## Epoxide hydrolase 1 (At3g05600), Arabidopsis thaliana [AT3G05600]

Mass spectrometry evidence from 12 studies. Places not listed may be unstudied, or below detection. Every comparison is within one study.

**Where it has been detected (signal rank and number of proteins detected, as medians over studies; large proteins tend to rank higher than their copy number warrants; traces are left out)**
- embryo | no. 260 of 1900 (1 study)
- dry seed | no. 920 of 2800 (1 study)
- leaf epidermis | no. 1800 of 3700 (1 study)
- seedling | no. 2800 of 4700 (7 studies, 2000 to 3600)
- whole plant | no. 4600 of 7700 (2 studies, 2800 to 6400)